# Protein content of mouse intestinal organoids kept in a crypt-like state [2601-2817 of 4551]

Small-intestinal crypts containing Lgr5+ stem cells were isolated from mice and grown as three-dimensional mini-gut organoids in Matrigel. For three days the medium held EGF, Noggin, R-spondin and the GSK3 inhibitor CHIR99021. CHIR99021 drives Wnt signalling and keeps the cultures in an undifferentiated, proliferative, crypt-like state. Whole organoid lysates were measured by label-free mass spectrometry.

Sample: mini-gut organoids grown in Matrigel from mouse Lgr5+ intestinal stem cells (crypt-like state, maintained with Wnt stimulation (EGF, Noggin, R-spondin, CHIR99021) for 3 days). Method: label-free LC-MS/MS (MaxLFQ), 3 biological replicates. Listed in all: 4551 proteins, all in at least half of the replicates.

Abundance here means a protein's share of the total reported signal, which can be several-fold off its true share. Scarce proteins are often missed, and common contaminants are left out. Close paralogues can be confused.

| gene | share (ppm) |
| --- | --- |
| Luzp1 | 21 |
| Stx4 | 21 |
| Ccdc22 | 21 |
| Pml | 21 |
| Abhd6 | 21 |
| Mrpl55 | 21 |
| Vrk3 | 21 |
| Cert1 | 21 |
| Ndufa11 | 21 |
| Ap1g2 | 21 |
| Rnf2 | 21 |
| Pcbd2 | 21 |
| Papola | 21 |
| Tnfaip8 | 21 |
| Sh3bgrl3 | 21 |
| Aurkb | 21 |
| Pwp1 | 21 |
| Bag1 | 21 |
| Ccdc12 | 21 |
| Mrtfb | 21 |
| Syngr2 | 21 |
| Sco2 | 21 |
| Mocs1 | 21 |
| Larp7 | 21 |
| Lsm14a | 21 |
| Htatsf1 | 21 |
| Psme3ip1 | 21 |
| Syne2 | 21 |
| Trabd | 21 |
| Wdr26 | 21 |
| Nub1 | 21 |
| Sdr39u1 | 21 |
| Dhx30 | 21 |
| Irf3 | 21 |
| Rpa2 | 21 |
| Cdk5rap3 | 21 |
| Pih1d1 | 21 |
| Arhgap18 | 21 |
| Ghitm | 20 |
| Nob1 | 20 |
| Cwf19l1 | 20 |
| Smdt1 | 20 |
| Pals2 | 20 |
| Golim4 | 20 |
| Sc5d | 20 |
| Ergic3 | 20 |
| Abcf3 | 20 |
| Clip2 | 20 |
| Ass1 | 20 |
| Bspry | 20 |
| Pcmt1 | 20 |
| Plod3 | 20 |
| Cux1 | 20 |
| Brd4 | 20 |
| Plekhg3 | 20 |
| Fam3c | 20 |
| Rdh13 | 20 |
| Opa3 | 20 |
| Stk38 | 20 |
| Ehd4 | 20 |
| Retsat | 20 |
| Tfip11 | 20 |
| Slmap | 20 |
| Ndrg3 | 20 |
| Ilk | 20 |
| Pelo | 20 |
| Dgat1 | 20 |
| Nubp2 | 20 |
| Riox1 | 20 |
| Pold2 | 20 |
| Chd1 | 20 |
| Rock1 | 20 |
| Polr1a | 20 |
| Mprip | 20 |
| Cers4 | 20 |
| Snx4 | 20 |
| Dhx36 | 19 |
| Chmp2b | 19 |
| Cdkn2aip | 19 |
| Tax1bp3 | 19 |
| Ppt1 | 19 |
| Slc27a4 | 19 |
| Rela | 19 |
| Kdm2a | 19 |
| Psmd10 | 19 |
| Gpam | 19 |
| Guk1 | 19 |
| Timmdc1 | 19 |
| Gne | 19 |
| Atxn2 | 19 |
| Fastkd2 | 19 |
| Ifi27l2b | 19 |
| Gpc4 | 19 |
| Tpx2 | 19 |
| Edc3 | 19 |
| St3gal6 | 19 |
| Sp1 | 19 |
| Isy1 | 19 |
| Pex16 | 19 |
| Acox3 | 19 |
| Echdc2 | 19 |
| Tmem256 | 19 |
| Ylpm1 | 19 |
| Ints1 | 19 |
| Stat1 | 19 |
| Kpna1 | 19 |
| Dync1li2 | 19 |
| Nipbl | 19 |
| Fam50a | 19 |
| Rabggta | 19 |
| Ubl5 | 19 |
| Exosc4 | 19 |
| Ptcd2 | 19 |
| Stag2 | 19 |
| Dimt1 | 19 |
| Cd47 | 19 |
| Tmem11 | 19 |
| Clcc1 | 19 |
| Unc45a | 19 |
| Coq5 | 19 |
| Fahd1 | 19 |
| Ndufb2 | 19 |
| Pik3c2a | 19 |
| Mogat2 | 19 |
| Gba1 | 19 |
| Babam2 | 19 |
| Man1a1 | 19 |
| Trim24 | 19 |
| Ect2 | 19 |
| Ifi30 | 19 |
| Arfgap3 | 19 |
| Clasp2 | 19 |
| Comtd1 | 19 |
| Dynll1 | 18 |
| Mettl13 | 18 |
| Ccz1 | 18 |
| Wasf2 | 18 |
| Ythdc1 | 18 |
| Slc33a1 | 18 |
| Ptp4a2 | 18 |
| Stxbp3 | 18 |
| Cox20 | 18 |
| Atxn10 | 18 |
| Rbm22 | 18 |
| Pnkp | 18 |
| Dnah5 | 18 |
| Emc3 | 18 |
| Tns3 | 18 |
| Sumo3 | 18 |
| Arih1 | 18 |
| Trim56 | 18 |
| Nle1 | 18 |
| Slc30a7 | 18 |
| Lrrc1 | 18 |
| Rbm4/Rbm4b | 18 |
| Q91Z58 | 18 |
| Utp3 | 18 |
| Ephb3 | 18 |
| Rabgap1 | 18 |
| Nom1 | 18 |
| Ocln | 18 |
| Thoc7 | 18 |
| Esyt2 | 18 |
| Ndufb7 | 18 |
| Emc4 | 18 |
| Phpt1 | 18 |
| Dcun1d1 | 18 |
| Exosc5 | 18 |
| Aip | 18 |
| Scyl2 | 18 |
| Adgrg1 | 18 |
| Maip1 | 18 |
| Eps15l1 | 18 |
| Baiap2 | 18 |
| Hopx | 18 |
| Cyb5r1 | 18 |
| Vps28 | 18 |
| Slc4a4 | 18 |
| Elovl5 | 18 |
| Ca13 | 18 |
| Atp6v1d | 18 |
| Zw10 | 18 |
| Uck2 | 18 |
| Uqcc1 | 18 |
| Gucy2c | 18 |
| Sco1 | 18 |
| Mrpl54 | 18 |
| Brk1 | 18 |
| Araf | 18 |
| Plekha7 | 18 |
| Aarsd1 | 18 |
| Ap2s1 | 18 |
| Nop9 | 18 |
| Dhrs3 | 18 |
| Keap1 | 18 |
| Spag7 | 18 |
| Rgn | 17 |
| Trmt2a | 17 |
| Slc44a4 | 17 |
| Clca4a | 17 |
| Ampd2 | 17 |
| Ormdl2 | 17 |
| Fam114a2 | 17 |
| Pnpla6 | 17 |
| Incenp | 17 |
| Defa29 | 17 |
| Ivns1abp | 17 |
| Cdc16 | 17 |
| Mdp1 | 17 |
| Zdhhc13 | 17 |
| Ubxn4 | 17 |
| Cul4a | 17 |
| Lonp2 | 17 |
| Atp6ap1 | 17 |
| Dpm3 | 17 |
| Setd3 | 17 |
| Cog7 | 17 |